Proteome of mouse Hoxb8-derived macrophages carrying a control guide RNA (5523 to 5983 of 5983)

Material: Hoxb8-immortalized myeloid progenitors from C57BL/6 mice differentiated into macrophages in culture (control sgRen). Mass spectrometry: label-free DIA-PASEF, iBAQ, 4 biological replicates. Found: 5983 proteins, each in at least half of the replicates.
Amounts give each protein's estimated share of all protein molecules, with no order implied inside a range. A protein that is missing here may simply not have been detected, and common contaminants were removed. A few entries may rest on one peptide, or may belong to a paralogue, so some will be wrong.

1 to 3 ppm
- Adcy9
- Ak3
- Akr1c12
- Asnsd1
- AW551984
- Bcar3
- C1qa
- Ca2
- Camkmt
- Card6
- Cd276
- Cd300c2
- Cdca7l
- Chsy1
- Cwf19l2
- Ddx59
- Dhx40
- Dnajb8
- Dsp
- E0CYV9 (Uncharacterized protein C4orf54 homolog)
- Ehbp1
- Etv3
- Fastkd1
- Fbxo42
- Fcgr2b
- Gm6760
- Golga1
- Gpbp1l1
- Gpr141
- Gzf1
- H2ax
- Hmces
- Hyal2
- Ikzf5
- Katnbl1
- Kdm1b
- Kdm4c
- Kif3c
- Klhl25
- L3mbtl3
- Lig4
- Lsm11
- Mcoln1
- Med13
- Mgat4b
- Mnt
- Mpg
- Mthfd2l
- Mtnd5
- Naip5
- Nav1
- Neu3
- Neurl3
- Ngrn
- Nprl2
- Nudt15
- Pnp2
- Prpf18
- Pus7l
- Q9CR55 (UPF0547 protein C16orf87 homolog)
- Rfxank
- Rnf167
- Rpp14
- Rpusd2
- Rrm2b
- Samd1
- Scap
- Sdc3
- Sema4g
- Senp2
- Serpind1
- Setd2
- Sin3b
- Slc26a11
- Smg5
- Smyd4
- Snx25
- Spop
- Spopl
- Supt20
- Tmcc3
- Tmem63b
- Topbp1
- Tprn
- Tulp4
- Usp12
- Wdr76
- Wipi1
- Xrcc5
- Zbtb2
- Zc3h10
- Znf277
- Znf280c

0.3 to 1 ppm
- Abcb1a
- Abhd17c
- Adipor1
- Aebp2
- Aff4
- Akap1
- Akna
- Aldh1a7
- Alpk1
- Ankrd50
- Arel1
- Arg1
- Arhgef10l
- Arhgef6
- Arid4b
- Atf7
- Atn1
- Atp1a4
- Atp23
- B3glct
- Bap1
- Bard1
- Bbc3
- Bbx
- Bcr
- Bicra
- Bicral
- Bltp1
- Bmpr2
- Btbd2
- C130050O18Rik
- Cabin1
- Cbx4
- Ccdc110
- Ccn2
- Ccnd1
- Cdca5
- Cdnf
- Cenatac
- Cenph
- Cenpn
- Cenpp
- Cenpu
- Cep120
- Cep152
- Cep162
- Cep350
- Cfap298
- Chd2
- Chrdl1
- Chst11
- Cir1
- Cldn23
- Cop1
- Copz2
- Cracdl
- Crcp
- Ctnnd1
- Cytip
- Dach1
- Dffb
- Dnajc12
- Dop1a
- Dync2i1
- Dync2i2
- Dync2li1
- E230025N22Rik
- Eapp
- Ect2
- Elf4
- Emsy
- Enox2
- Epc2
- Ext1
- Faap100
- Fam117a
- Fam185a
- Fancf
- Fanci
- Fbh1
- Fbxo11
- Fbxo9
- Fbxw8
- Fchsd2
- Fem1b
- Fgl2
- Fgr
- Ficd
- Fkrp
- Flrt2
- Foxk2
- Fpgs
- Frs2
- Fsaf1
- Gatad1
- Gen1
- Gipc2
- Gmpr
- Gtse1
- H2-Q4
- Hid1
- Hmgxb4
- Ier5
- Ikzf1
- Il17ra
- Iqcb1
- Iqce
- Itpkc
- Itpripl2
- Jak2
- Josd1
- Kansl3
- Kcnk6
- Kdelr2
- Kdm5b
- Kdm6a
- Kif23
- Kif5c
- Klhdc2
- Klhl20
- Ktn1
- Larp1b
- Leng1
- Lipt1
- Lratd2
- Ltbr
- Lyrm1
- Maff
- Manea
- Map3k8
- Marchf6
- Mark1
- Maskbp3
- Mbnl3
- Med26
- Mettl18
- Mfsd14a
- Micos13
- Mis18bp1
- Mmp9
- Mpo
- Mrps36
- Msl2
- Mtmr3
- Mtr
- Myo19
- N4bp2
- Nadsyn1
- Ncoa6
- Nedd4
- Nek8
- Nepro
- Nes
- Nfat5
- Nin
- Nr2c1
- Nuak2
- Nuf2
- Oasl1
- Otud7b
- Paat
- Pask
- Pcnx3
- Pcyt1b
- Phf12
- Phf20
- Pigw
- Pkd2
- Plagl2
- Plscr4
- Plxnd1
- Pole
- Pomt1
- Ppef2
- Ppp1r37
- Prmt6
- Procr
- Prr12
- Psd3
- Ptprs
- Pwwp4a
- Q149G0 (UPF0561 protein C2orf68 homolog)
- Q8BGC1 (UPF0489 protein C5orf22 homolog)
- Q8BN57 (Protein C3orf33 homolog)
- Q8C3W1 (Uncharacterized protein C1orf198 homolog)
- Ranbp6
- Rictor
- Rnft1
- Rpap2
- Rras2
- Rrn3
- Rsbn1l
- Rttn
- Sc5d
- Setd1b
- Setx
- Sh2d7
- Sh3bp5l
- Sh3pxd2a
- Slc39a14
- Smad3
- Spice1
- Stat4
- Syt15
- Tab3
- Tango6
- Tcf20
- Tfb2m
- Thap12
- Tiam2
- Tlk1
- Tln2
- Tmco3
- Tmem126b
- Tmem51
- Tnfaip1
- Tnfaip3
- Tnks
- Tnks1bp1
- Topors
- Traf3ip1
- Traf3ip2
- Trerf1
- Trim24
- Trim43a
- Tstd2
- Ttyh3
- Tube1
- Tulp3
- Txndc16
- Tyw3
- Ubn1
- Ubxn2a
- Ucp3
- Usp1
- Usp28
- Usp45
- Wdr24
- Wwc2
- Zbtb11
- Zc3h12a
- Zc3h3
- Zfand2a
- Zfp217
- Zfp407
- Zfp712
- Zfp869
- Zfp90
- Zhx1
- Zmym4
- Znf131
- Znf276
- Znf32
- Znf48
- Znf629
- Znf639
- Znf654
- Znf655
- Znf687

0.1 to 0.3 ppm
- 2900026A02Rik
- Abca13
- Akt3
- Alkbh1
- Ankh
- Arhgef26
- Armc5
- Armc9
- Bcor
- Brca1
- Cenpi
- Cenpt
- Cep135
- Clk1
- Cpe
- Csl
- Dnaaf2
- Echdc3
- Egr1
- Fam117b
- Fam219b
- Fanca
- Farp2
- Gatad2a
- Gm21985
- Gse1
- Hipk1
- Ice1
- Ice2
- Iqgap2
- Itpripl1
- Jmy
- Kif5a
- Klra17
- Leng9
- Lrrc74a
- Lrrc8b
- Mark4
- Mfsd9
- Naip1
- Naip6
- Notch3
- Npat
- Otud3
- Oxld1
- Pcdhga9
- Pdss1
- Pibf1
- Rai1
- Ranbp17
- Rassf8
- Rexo1
- Rmi1
- Sh2d3c
- Shprh
- Slc19a2
- Slc26a6
- Snx33
- Spata2
- Sppl3
- Spring1
- Sptbn2
- Srfbp1
- Tbc1d31
- Tbc1d32
- Tf
- Tgfbr2
- Thoc2l
- Tlr1
- Tnfrsf11a
- Tnfrsf21
- Tspyl1
- Usp35
- Wtip
- Znf609

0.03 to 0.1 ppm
- Ankrd27
- Atf6
- Bdp1
- Cast
- Crocc
- Dnah1
- Dnah9
- Epha2
- Flnc
- Gad2
- Gm49510
- Grhl3
- Hmcn1
- Il1rapl2
- Ina
- Itga6
- Kif20b
- Lig3
- Lrp2
- Mbtps1
- Ppip5k1
- Recql5
- Rnf169
- Syn2
- Ttf1
- Tyw5
- Zfp292
- Znf319
- Znf608

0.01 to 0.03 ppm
- Fbn1
- Mgam
- Stard9
- Traf5
- Zswim3